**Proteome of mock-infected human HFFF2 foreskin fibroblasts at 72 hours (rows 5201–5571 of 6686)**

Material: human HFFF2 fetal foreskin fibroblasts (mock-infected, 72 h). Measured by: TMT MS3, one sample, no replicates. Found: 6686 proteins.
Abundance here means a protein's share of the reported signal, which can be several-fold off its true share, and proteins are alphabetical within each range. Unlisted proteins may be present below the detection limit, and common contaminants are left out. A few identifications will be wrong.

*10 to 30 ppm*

| gene | accession | name |
| --- | --- | --- |
| AAAS | Q9NRG9 | Aladin |
| ABCA13 | Q86UQ4 | ATP-binding cassette sub-family A member 13 |
| ABHD11 | Q8NFV4 | sn-1-specific diacylglycerol lipase ABHD11 |
| ACTR6 | Q9GZN1 | Actin-related protein 6 |
| ACTR8 | Q9H981 | Actin-related protein 8 |
| ALG11 | Q2TAA5 | GDP-Man:Man(3)GlcNAc(2)-PP-Dol alpha-1,2-mannosyltransferase |
| ALKBH1 | Q13686 | Nucleic acid dioxygenase ALKBH1 |
| AMFR | Q9UKV5 | E3 ubiquitin-protein ligase AMFR |
| AMOTL1 | Q8IY63 | Angiomotin-like protein 1 |
| ANGPTL3 | Q9Y5C1 | Angiopoietin-related protein 3 |
| AP5M1 | Q9H0R1 | AP-5 complex subunit mu-1 |
| APBB1 | O00213 | Amyloid beta precursor protein binding family B member 1 |
| APOBEC3C | Q9NRW3 | DNA dC->dU-editing enzyme APOBEC-3C |
| APOO | Q9BUR5 | MICOS complex subunit MIC26 |
| ARAP3 | Q8WWN8 | Arf-GAP with Rho-GAP domain, ANK repeat and PH domain-containing protein 3 |
| ARHGAP24 | Q8N264 | Rho GTPase-activating protein 24 |
| ARIH2 | O95376 | E3 ubiquitin-protein ligase ARIH2 |
| ARK2N | Q96B23 | Protein ARK2N |
| ARL5B | Q96KC2 | ADP-ribosylation factor-like protein 5B |
| ARSA | P15289 | Arylsulfatase A |
| ASCC1 | Q8N9N2 | Activating signal cointegrator 1 complex subunit 1 |
| ATAD2 | Q6PL18 | ATPase family AAA domain-containing protein 2 |
| B4GALT1 | P15291 | Beta-1,4-galactosyltransferase 1 |
| B4GAT1 | O43505 | Beta-1,4-glucuronyltransferase 1 |
| BACC1 | Q8IXM2 | BPTF-associated chromatin complex component 1 |
| BAZ2A | Q9UIF9 | Bromodomain adjacent to zinc finger domain protein 2A |
| BCL2L12 | Q9HB09 | Bcl-2-like protein 12 |
| BCL9L | Q86UU0 | B-cell CLL/lymphoma 9-like protein |
| BLOC1S1 | P78537 | Biogenesis of lysosome-related organelles complex 1 subunit 1 |
| BLTP3B | A0JNW5 | Bridge-like lipid transfer protein family member 3B |
| BORCS5 | Q969J3 | BLOC-1-related complex subunit 5 |
| BRAF | P15056 | Serine/threonine-protein kinase B-raf |
| BRD1 | O95696 | Bromodomain-containing protein 1 |
| BTN2A1 | Q7KYR7 | Butyrophilin subfamily 2 member A1 |
| BUD13 | Q9BRD0 | BUD13 homolog |
| C18orf21 | Q32NC0 | UPF0711 protein C18orf21 |
| C1orf52 | Q8N6N3 | UPF0690 protein C1orf52 |
| C2orf76 | Q3KRA6 | UPF0538 protein C2orf76 |
| CAAP1 | Q9H8G2 | Caspase activity and apoptosis inhibitor 1 |
| CAMK1 | Q14012 | Calcium/calmodulin-dependent protein kinase type 1 |
| CASTOR2 | A6NHX0 | Cytosolic arginine sensor for mTORC1 subunit 2 |
| CCDC117 | Q8IWD4 | Coiled-coil domain-containing protein 117 |
| CCNDBP1 | O95273 | Cyclin-D1-binding protein 1 |
| CCNK | O75909 | Cyclin-K |
| CCZ1B | P86790 | Vacuolar fusion protein CCZ1 homolog B |
| CD82 | P27701 | CD82 antigen |
| CDC123 | O75794 | Translation initiation factor eIF2 assembly protein |
| CDC37L1 | Q7L3B6 | Hsp90 co-chaperone Cdc37-like 1 |
| CDC42EP5 | Q6NZY7 | Cdc42 effector protein 5 |
| CDK5RAP1 | Q96SZ6 | Mitochondrial tRNA methylthiotransferase CDK5RAP1 |
| CDK7 | P50613 | Cyclin-dependent kinase 7 |
| CDKL5 | O76039 | Cyclin-dependent kinase-like 5 |
| CEBPB | P17676 | CCAAT/enhancer-binding protein beta |
| CEP350 | Q5VT06 | Centrosome-associated protein 350 |
| CEPT1 | Q9Y6K0 | Choline/ethanolaminephosphotransferase 1 |
| CES2 | O00748 | Cocaine esterase |
| CGAS | Q8N884 | Cyclic GMP-AMP synthase |
| CGGBP1 | Q9UFW8 | CGG triplet repeat-binding protein 1 |
| CHAF1B | Q13112 | Chromatin assembly factor 1 subunit B |
| CINP | Q9BW66 | Cyclin-dependent kinase 2-interacting protein |
| CLIC3 | O95833 | Chloride intracellular channel protein 3 |
| CMTR2 | Q8IYT2 | Cap-specific mRNA (nucleoside-2'-O-)-methyltransferase 2 |
| CNOT8 | Q9UFF9 | CCR4-NOT transcription complex subunit 8 |
| COA4 | Q9NYJ1 | Cytochrome c oxidase assembly factor 4 homolog, mitochondrial |
| CORO2A | Q92828 | Coronin-2A |
| COX19 | Q49B96 | Cytochrome c oxidase assembly protein COX19 |
| COX7B | P24311 | Cytochrome c oxidase subunit 7B, mitochondrial |
| CPM | P14384 | Carboxypeptidase M |
| CREB1 | P16220 | Cyclic AMP-responsive element-binding protein 1 |
| CTBS | Q01459 | Di-N-acetylchitobiase |
| CWC22 | Q9HCG8 | Pre-mRNA-splicing factor CWC22 homolog |
| CXorf38 | Q8TB03 | Uncharacterized protein CXorf38 |
| CYB5B | O43169 | Cytochrome b5 type B |
| CYP20A1 | Q6UW02 | Cytochrome P450 20A1 |
| CYTH2 | Q99418 | Cytohesin-2 |
| DAXX | Q9UER7 | Death domain-associated protein 6 |
| DCBLD2 | Q96PD2 | Discoidin, CUB and LCCL domain-containing protein 2 |
| DCUN1D1 | Q96GG9 | DCN1-like protein 1 |
| DCUN1D3 | Q8IWE4 | DCN1-like protein 3 |
| DDX51 | Q8N8A6 | ATP-dependent RNA helicase DDX51 |
| DDX59 | Q5T1V6 | Probable ATP-dependent RNA helicase DDX59 |
| DDX60 | Q8IY21 | Probable ATP-dependent RNA helicase DDX60 |
| DGCR8 | Q8WYQ5 | Microprocessor complex subunit DGCR8 |
| DHFR | P00374 | Dihydrofolate reductase |
| DHPS | P49366 | Deoxyhypusine synthase |
| DHRS1 | Q96LJ7 | Dehydrogenase/reductase SDR family member 1 |
| DHTKD1 | Q96HY7 | 2-oxoadipate dehydrogenase complex component E1 |
| DIP2C | Q9Y2E4 | Disco-interacting protein 2 homolog C |
| DKK1 | O94907 | Dickkopf-related protein 1 |
| DLC1 | Q96QB1 | Rho GTPase-activating protein 7 |
| DMAP1 | Q9NPF5 | DNA methyltransferase 1-associated protein 1 |
| DNAJB2 | P25686 | DnaJ homolog subfamily B member 2 |
| DPY19L4 | Q7Z388 | Probable C-mannosyltransferase DPY19L4 |
| DSN1 | Q9H410 | Kinetochore-associated protein DSN1 homolog |
| EIF1AD | Q8N9N8 | Probable RNA-binding protein EIF1AD |
| EIF4E2 | O60573 | Eukaryotic translation initiation factor 4E type 2 |
| EMC10 | Q5UCC4 | ER membrane protein complex subunit 10 |
| EMG1 | Q92979 | Ribosomal RNA small subunit methyltransferase NEP1 |
| ENO3 | P13929 | Beta-enolase |
| ENOSF1 | Q7L5Y1 | Mitochondrial enolase superfamily member 1 |
| ERCC1 | P07992 | DNA excision repair protein ERCC-1 |
| ERI3 | O43414 | ERI1 exoribonuclease 3 |
| EVA1B | Q9NVM1 | Protein eva-1 homolog B |
| EXTL3 | O43909 | Exostosin-like 3 |
| FADS3 | Q9Y5Q0 | Fatty acid desaturase 3 |
| FAM111A | Q96PZ2 | Serine protease FAM111A |
| FAM133B | Q5BKY9 | Protein FAM133B |
| FAM241A | Q8N8J7 | Uncharacterized protein FAM241A |
| FAM89B | Q8N5H3 | Leucine repeat adapter protein 25 |
| FARS2 | O95363 | Phenylalanine--tRNA ligase, mitochondrial |
| FBXO11 | Q86XK2 | F-box only protein 11 |
| FBXO38 | Q6PIJ6 | F-box only protein 38 |
| FBXO45 | P0C2W1 | F-box/SPRY domain-containing protein 1 |
| FCHSD2 | O94868 | F-BAR and double SH3 domains protein 2 |
| FGD1 | P98174 | FYVE, RhoGEF and PH domain-containing protein 1 |
| FIS1 | Q9Y3D6 | Mitochondrial fission 1 protein |
| FMNL2 | Q96PY5 | Formin-like protein 2 |
| FOSL1 | P15407 | Fos-related antigen 1 |
| FOSL2 | P15408 | Fos-related antigen 2 |
| FOXK2 | Q01167 | Forkhead box protein K2 |
| FOXP1 | Q9H334 | Forkhead box protein P1 |
| FSAF1 | Q8NDD1 | 40S small subunit processome assembly factor 1 |
| FYN | P06241 | Tyrosine-protein kinase Fyn |
| FZR1 | Q9UM11 | Fizzy-related protein homolog |
| GABPB1 | Q06547 | GA-binding protein subunit beta-1 |
| GALNT3 | Q14435 | Polypeptide N-acetylgalactosaminyltransferase 3 |
| GDPD1 | Q8N9F7 | Lysophospholipase D GDPD1 |
| GLA | P06280 | Alpha-galactosidase A |
| GLIPR2 | Q9H4G4 | Golgi-associated plant pathogenesis-related protein 1 |
| GMIP | Q9P107 | GEM-interacting protein |
| GOLGA7 | Q7Z5G4 | Golgin subfamily A member 7 |
| GON4L | Q3T8J9 | GON-4-like protein |
| GPAA1 | O43292 | GPI-anchor transamidase component GPAA1 |
| GPALPP1 | Q8IXQ4 | GPALPP motifs-containing protein 1 |
| GPAT4 | Q86UL3 | Glycerol-3-phosphate acyltransferase 4 |
| GPCPD1 | Q9NPB8 | Glycerophosphocholine phosphodiesterase GPCPD1 |
| GSTM4 | Q03013 | Glutathione S-transferase Mu 4 |
| GTF3C2 | Q8WUA4 | General transcription factor 3C polypeptide 2 |
| HAT1 | O14929 | Histone acetyltransferase type B catalytic subunit |
| HAUS1 | Q96CS2 | HAUS augmin-like complex subunit 1 |
| HAX1 | O00165 | HCLS1-associated protein X-1 |
| HMG20A | Q9NP66 | High mobility group protein 20A |
| HRAS | P01112 | GTPase HRas |
| IFIH1 | Q9BYX4 | Interferon-induced helicase C domain-containing protein 1 |
| IFITM1 | P13164 | Interferon-induced transmembrane protein 1 |
| IFT172 | Q9UG01 | Intraflagellar transport protein 172 homolog |
| IGF2 | P01344 | Insulin-like growth factor 2 |
| ING1 | Q9UK53 | Inhibitor of growth protein 1 |
| IRF2BP1 | Q8IU81 | Interferon regulatory factor 2-binding protein 1 |
| ISOC1 | Q96CN7 | Isochorismatase domain-containing protein 1 |
| ITPKC | Q96DU7 | Inositol-trisphosphate 3-kinase C |
| ITPR1 | Q14643 | Inositol 1,4,5-trisphosphate-gated calcium channel ITPR1 |
| KAT2A | Q92830 | Histone acetyltransferase KAT2A |
| KBTBD2 | Q8IY47 | Kelch repeat and BTB domain-containing protein 2 |
| KCMF1 | Q9P0J7 | E3 ubiquitin-protein ligase KCMF1 |
| KCTD21 | Q4G0X4 | BTB/POZ domain-containing protein KCTD21 |
| KCTD5 | Q9NXV2 | BTB/POZ domain-containing protein KCTD5 |
| KGD4 | P82909 | Alpha-ketoglutarate dehydrogenase component 4 |
| KIAA0319L | Q8IZA0 | Dyslexia-associated protein KIAA0319-like protein |
| KIF7 | Q2M1P5 | Kinesin-like protein KIF7 |
| KIFC3 | Q9BVG8 | Kinesin-like protein KIFC3 |
| KLHL15 | Q96M94 | Kelch-like protein 15 |
| L3MBTL2 | Q969R5 | Lethal(3)malignant brain tumor-like protein 2 |
| LCMT1 | Q9UIC8 | Leucine carboxyl methyltransferase 1 |
| LDAF1 | Q96B96 | Lipid droplet assembly factor 1 |
| LETMD1 | Q6P1Q0 | LETM1 domain-containing protein 1 |
| LHPP | Q9H008 | Phospholysine phosphohistidine inorganic pyrophosphate phosphatase |
| LIMS3 | P0CW19 | LIM and senescent cell antigen-like-containing domain protein 3 |
| LIN54 | Q6MZP7 | Protein lin-54 homolog |
| LMTK2 | Q8IWU2 | Serine/threonine-protein kinase LMTK2 |
| LRRC14 | Q15048 | Leucine-rich repeat-containing protein 14 |
| LRRC20 | Q8TCA0 | Leucine-rich repeat-containing protein 20 |
| LSM8 | O95777 | U6 snRNA-associated Sm-like protein LSm8 |
| LYSMD2 | Q8IV50 | LysM and putative peptidoglycan-binding domain-containing protein 2 |
| MAMDC2 | Q7Z304 | MAM domain-containing protein 2 |
| MAN1A1 | P33908 | Mannosyl-oligosaccharide 1,2-alpha-mannosidase IA |
| MAPRE3 | Q9UPY8 | Microtubule-associated protein RP/EB family member 3 |
| MARCHF6 | O60337 | E3 ubiquitin-protein ligase MARCHF6 |
| MARF1 | Q9Y4F3 | Meiosis regulator and mRNA stability factor 1 |
| MAZ | P56270 | Myc-associated zinc finger protein |
| MBOAT2 | Q6ZWT7 | Membrane-bound glycerophospholipid O-acyltransferase 2 |
| MED22 | Q15528 | Mediator of RNA polymerase II transcription subunit 22 |
| MED9 | Q9NWA0 | Mediator of RNA polymerase II transcription subunit 9 |
| MEF2D | Q14814 | Myocyte-specific enhancer factor 2D |
| MET | P08581 | Hepatocyte growth factor receptor |
| METTL14 | Q9HCE5 | N(6)-adenosine-methyltransferase non-catalytic subunit METTL14 |
| MFN1 | Q8IWA4 | Mitofusin-1 |
| MGA | Q8IWI9 | MAX gene-associated protein |
| MGRN1 | O60291 | E3 ubiquitin-protein ligase MGRN1 |
| MIB2 | Q96AX9 | E3 ubiquitin-protein ligase MIB2 |
| MKNK1 | Q9BUB5 | MAP kinase-interacting serine/threonine-protein kinase 1 |
| MLF2 | Q15773 | Myeloid leukemia factor 2 |
| MLST8 | Q9BVC4 | Target of rapamycin complex subunit LST8 |
| MON1B | Q7L1V2 | Vacuolar fusion protein MON1 homolog B |
| MRPL21 | Q7Z2W9 | Large ribosomal subunit protein bL21m |
| MRPL55 | Q7Z7F7 | Large ribosomal subunit protein mL55 |
| MT-CO2 | P00403 | Cytochrome c oxidase subunit 2 |
| MTA3 | Q9BTC8 | Metastasis-associated protein MTA3 |
| MTSS2 | Q765P7 | Protein MTSS 2 |
| MYADM | Q96S97 | Myeloid-associated differentiation marker |
| MZT2B | Q6NZ67 | Mitotic-spindle organizing protein 2B |
| NAA30 | Q147X3 | N-alpha-acetyltransferase 30 |
| NABP2 | Q9BQ15 | SOSS complex subunit B1 |
| NAGPA | Q9UK23 | N-acetylglucosamine-1-phosphodiester alpha-N-acetylglucosaminidase |
| NAP1L5 | Q96NT1 | Nucleosome assembly protein 1-like 5 |
| NBEA | Q8NFP9 | Neurobeachin |
| NCS1 | P62166 | Neuronal calcium sensor 1 |
| NDE1 | Q9NXR1 | Nuclear distribution protein nudE homolog 1 |
| NDUFAF7 | Q7L592 | Protein arginine methyltransferase NDUFAF7, mitochondrial |
| NFKBIE | O00221 | NF-kappa-B inhibitor epsilon |
| NHS | Q6T4R5 | Actin remodeling regulator NHS |
| NLE1 | Q9NVX2 | Notchless protein homolog 1 |
| NME6 | O75414 | Nucleoside diphosphate kinase 6 |
| NOCT | Q9UK39 | Nocturnin |
| NOL3 | O60936 | Nucleolar protein 3 |
| NQO2 | P16083 | Ribosyldihydronicotinamide dehydrogenase [quinone] |
| NSL1 | Q96IY1 | Kinetochore-associated protein NSL1 homolog |
| NUBP2 | Q9Y5Y2 | Cytosolic Fe-S cluster assembly factor NUBP2 |
| NUDT10 | Q8NFP7 | Diphosphoinositol polyphosphate phosphohydrolase 3-alpha |
| NUDT16 | Q96DE0 | U8 snoRNA-decapping enzyme |
| NUDT18 | Q6ZVK8 | 8-oxo-dGDP phosphatase NUDT18 |
| NUDT19 | A8MXV4 | Acyl-coenzyme A diphosphatase NUDT19 |
| NUP43 | Q8NFH3 | Nucleoporin Nup43 |
| NXT1 | Q9UKK6 | NTF2-related export protein 1 |
| OGFOD3 | Q6PK18 | 2-oxoglutarate and iron-dependent oxygenase domain-containing protein 3 |
| OLFML2A | Q68BL7 | Olfactomedin-like protein 2A |
| ORC1 | Q13415 | Origin recognition complex subunit 1 |
| ORC5 | O43913 | Origin recognition complex subunit 5 |
| OTUD5 | Q96G74 | OTU domain-containing protein 5 |
| OTUD6B | Q8N6M0 | Deubiquitinase OTUD6B |
| PAFAH2 | Q99487 | Platelet-activating factor acetylhydrolase 2, cytoplasmic |
| PAN3 | Q58A45 | PAN2-PAN3 deadenylation complex subunit PAN3 |
| PARS2 | Q7L3T8 | Probable proline--tRNA ligase, mitochondrial |
| PAXIP1 | Q6ZW49 | PAX-interacting protein 1 |
| PBLD | P30039 | Phenazine biosynthesis-like domain-containing protein |
| PBX2 | P40425 | Pre-B-cell leukemia transcription factor 2 |
| PCIF1 | Q9H4Z3 | mRNA (2'-O-methyladenosine-N(6)-)-methyltransferase |
| PDK1 | Q15118 | [Pyruvate dehydrogenase (acetyl-transferring)] kinase isozyme 1, mitochondrial |
| PEX13 | Q92968 | Peroxisomal membrane protein PEX13 |
| PEX5 | P50542 | Peroxisomal targeting signal 1 receptor |
| PHKA2 | P46019 | Phosphorylase b kinase regulatory subunit alpha, liver isoform |
| PHLDA1 | Q8WV24 | Pleckstrin homology-like domain family A member 1 |
| PIGB | Q92521 | GPI alpha-1,2-mannosyltransferase 3 |
| PIGN | O95427 | GPI ethanolamine phosphate transferase 1 |
| PIH1D1 | Q9NWS0 | PIH1 domain-containing protein 1 |
| PIN1 | Q13526 | Peptidyl-prolyl cis-trans isomerase NIMA-interacting 1 |
| PLAUR | Q03405 | Urokinase plasminogen activator surface receptor |
| PLEKHF1 | Q96S99 | Pleckstrin homology domain-containing family F member 1 |
| PLEKHF2 | Q9H8W4 | Pleckstrin homology domain-containing family F member 2 |
| PLEKHG2 | Q9H7P9 | Pleckstrin homology domain-containing family G member 2 |
| PNKD | Q8N490 | Probable thioesterase PNKD |
| PODXL | O00592 | Podocalyxin |
| POLA1 | P09884 | DNA polymerase alpha catalytic subunit |
| POLQ | O75417 | DNA polymerase theta |
| POLR2F | P61218 | DNA-directed RNA polymerases I, II, and III subunit RPABC2 |
| POLR2G | P62487 | DNA-directed RNA polymerase II subunit RPB7 |
| POLRMT | O00411 | DNA-directed RNA polymerase, mitochondrial |
| POMT2 | Q9UKY4 | Protein O-mannosyl-transferase 2 |
| PPAN | Q9NQ55 | Suppressor of SWI4 1 homolog |
| PPP1R3D | O95685 | Protein phosphatase 1 regulatory subunit 3D |
| PPP2CA | P67775 | Serine/threonine-protein phosphatase 2A catalytic subunit alpha isoform |
| PPP2R5A | Q15172 | Serine/threonine-protein phosphatase 2A 56 kDa regulatory subunit alpha isoform |
| PRKCE | Q02156 | Protein kinase C epsilon type |
| PRRX1 | P54821 | Paired mesoderm homeobox protein 1 |
| PRTFDC1 | Q9NRG1 | Phosphoribosyltransferase domain-containing protein 1 |
| PRXL2C | Q7RTV5 | Peroxiredoxin-like 2C |
| PTDSS2 | Q9BVG9 | Phosphatidylserine synthase 2 |
| PTK2B | Q14289 | Protein-tyrosine kinase 2-beta |
| PTPRG | P23470 | Receptor-type tyrosine-protein phosphatase gamma |
| PTPRJ | Q12913 | Receptor-type tyrosine-protein phosphatase eta |
| PVR | P15151 | Poliovirus receptor |
| R3HDM1 | Q15032 | R3H domain-containing protein 1 |
| RAB20 | Q9NX57 | Ras-related protein Rab-20 |
| RAB24 | Q969Q5 | Ras-related protein Rab-24 |
| RAB33B | Q9H082 | Ras-related protein Rab-33B |
| RABEPK | Q7Z6M1 | Rab9 effector protein with kelch motifs |
| RANBP9 | Q96S59 | Ran-binding protein 9 |
| RASSF3 | Q86WH2 | Ras association domain-containing protein 3 |
| RBKS | Q9H477 | Ribokinase |
| RBMS3 | Q6XE24 | RNA-binding motif, single-stranded-interacting protein 3 |
| RBMX2 | Q9Y388 | RNA-binding motif protein, X-linked 2 |
| RCC1L | Q96I51 | RCC1-like G exchanging factor-like protein |
| RHBDF1 | Q96CC6 | Inactive rhomboid protein 1 |
| RIMOC1 | A6NDU8 | RAB7A-interacting MON1-CCZ1 complex subunit 1 |
| RIOX2 | Q8IUF8 | Ribosomal oxygenase 2 |
| RLF | Q13129 | Zinc finger protein Rlf |
| RNF114 | Q9Y508 | E3 ubiquitin-protein ligase RNF114 |
| RNF149 | Q8NC42 | E3 ubiquitin-protein ligase RNF149 |
| RNGTT | O60942 | mRNA-capping enzyme |
| RPF1 | Q9H9Y2 | Ribosome production factor 1 |
| RRP36 | Q96EU6 | Ribosomal RNA processing protein 36 homolog |
| RSRC1 | Q96IZ7 | Serine/Arginine-related protein 53 |
| RSRC2 | Q7L4I2 | Arginine/serine-rich coiled-coil protein 2 |
| RUNX1 | Q01196 | Runt-related transcription factor 1 |
| RYBP | Q8N488 | RING1 and YY1-binding protein |
| SCAI | Q8N9R8 | Protein SCAI |
| SCAMP2 | O15127 | Secretory carrier-associated membrane protein 2 |
| SCYL3 | Q8IZE3 | Protein-associating with the carboxyl-terminal domain of ezrin |
| SDC3 | O75056 | Syndecan-3 |
| SELENOS | Q9BQE4 | Selenoprotein S |
| SENP8 | Q96LD8 | Sentrin-specific protease 8 |
| SESTD1 | Q86VW0 | SEC14 domain and spectrin repeat-containing protein 1 |
| SGO2 | Q562F6 | Shugoshin 2 |
| SGSM3 | Q96HU1 | Small G protein signaling modulator 3 |
| SH3BP5L | Q7L8J4 | SH3 domain-binding protein 5-like |
| SIKE1 | Q9BRV8 | Suppressor of IKBKE 1 |
| SLC12A9 | Q9BXP2 | Solute carrier family 12 member 9 |
| SLC1A4 | P43007 | Neutral amino acid transporter A |
| SLC33A1 | O00400 | Acetyl-coenzyme A transporter 1 |
| SLC4A2 | P04920 | Anion exchange protein 2 |
| SMG7 | Q92540 | Nonsense-mediated mRNA decay factor SMG7 |
| SNRPF | P62306 | Small nuclear ribonucleoprotein F |
| SOD3 | P08294 | Extracellular superoxide dismutase [Cu-Zn] |
| SPATA18 | Q8TC71 | Mitochondria-eating protein |
| SPNS1 | Q9H2V7 | Protein spinster homolog 1 |
| SRSF8 | Q9BRL6 | Serine/arginine-rich splicing factor 8 |
| SSU72 | Q9NP77 | RNA polymerase II subunit A C-terminal domain phosphatase SSU72 |
| ST7 | Q9NRC1 | Suppressor of tumorigenicity 7 protein |
| STEAP3 | Q658P3 | Metalloreductase STEAP3 |
| STK11 | Q15831 | Serine/threonine-protein kinase STK11 |
| SYTL4 | Q96C24 | Synaptotagmin-like protein 4 |
| TAF3 | Q5VWG9 | Transcription initiation factor TFIID subunit 3 |
| TAF4 | O00268 | Transcription initiation factor TFIID subunit 4 |
| TAF5 | Q15542 | Transcription initiation factor TFIID subunit 5 |
| TBC1D20 | Q96BZ9 | TBC1 domain family member 20 |
| TBC1D22A | Q8WUA7 | TBC1 domain family member 22A |
| TBC1D22B | Q9NU19 | TBC1 domain family member 22B |
| TBC1D7 | Q9P0N9 | TBC1 domain family member 7 |
| TCP11L1 | Q9NUJ3 | T-complex protein 11-like protein 1 |
| TERF2IP | Q9NYB0 | Telomeric repeat-binding factor 2-interacting protein 1 |
| TFAP2A | P05549 | Transcription factor AP-2-alpha |
| THEM6 | Q8WUY1 | Protein THEM6 |
| THOC7 | Q6I9Y2 | THO complex subunit 7 |
| TINF2 | Q9BSI4 | TERF1-interacting nuclear factor 2 |
| TMCO4 | Q5TGY1 | Transmembrane and coiled-coil domain-containing protein 4 |
| TMEM9B | Q9NQ34 | Transmembrane protein 9B |
| TMOD1 | P28289 | Tropomodulin-1 |
| TNFAIP3 | P21580 | Tumor necrosis factor alpha-induced protein 3 |
| TNFRSF10D | Q9UBN6 | Tumor necrosis factor receptor superfamily member 10D |
| TOP3B | O95985 | DNA topoisomerase 3-beta-1 |
| TPPP3 | Q9BW30 | Tubulin polymerization-promoting protein family member 3 |
| TPRG1L | Q5T0D9 | Tumor protein p63-regulated gene 1-like protein |
| TRADD | Q15628 | Tumor necrosis factor receptor type 1-associated DEATH domain protein |
| TRAF3 | Q13114 | TNF receptor-associated factor 3 |
| TRAPPC5 | Q8IUR0 | Trafficking protein particle complex subunit 5 |
| TRIR | Q9BQ61 | Telomerase RNA component interacting RNase |
| TRMT10A | Q8TBZ6 | tRNA methyltransferase 10 homolog A |
| TRPM4 | Q8TD43 | Transient receptor potential cation channel subfamily M member 4 |
| TSPAN3 | O60637 | Tetraspanin-3 |
| TUT1 | Q9H6E5 | Speckle targeted PIP5K1A-regulated poly(A) polymerase |
| TYW5 | A2RUC4 | tRNA wybutosine-synthesizing protein 5 |
| UBE2E2 | Q96LR5 | Ubiquitin-conjugating enzyme E2 E2 |
| UBE3B | Q7Z3V4 | Ubiquitin-protein ligase E3B |
| UHRF2 | Q96PU4 | E3 ubiquitin-protein ligase UHRF2 |
| ULBP3 | Q9BZM4 | UL16-binding protein 3 |
| UNC13B | O14795 | Protein unc-13 homolog B |
| UQCRH | P07919 | Cytochrome b-c1 complex subunit 6, mitochondrial |
| UTP3 | Q9NQZ2 | Something about silencing protein 10 |
| VGLL4 | Q14135 | Transcription cofactor vestigial-like protein 4 |
| VMP1 | Q96GC9 | Vacuole membrane protein 1 |
| VPS37C | A5D8V6 | Vacuolar protein sorting-associated protein 37C |
| WNK3 | Q9BYP7 | Serine/threonine-protein kinase WNK3 |
| XPNPEP3 | Q9NQH7 | Xaa-Pro aminopeptidase 3 |
| YEATS2 | Q9ULM3 | YEATS domain-containing protein 2 |
| YIPF4 | Q9BSR8 | Protein YIPF4 |
| ZCCHC17 | Q9NP64 | Zinc finger CCHC domain-containing protein 17 |
| ZDHHC13 | Q8IUH4 | Palmitoyltransferase ZDHHC13 |
| ZFAND6 | Q6FIF0 | AN1-type zinc finger protein 6 |
| ZFP36L1 | Q07352 | mRNA decay activator protein ZFP36L1 |
| ZNF592 | Q92610 | Zinc finger protein 592 |
| ZSWIM8 | A7E2V4 | Zinc finger SWIM domain-containing protein 8 |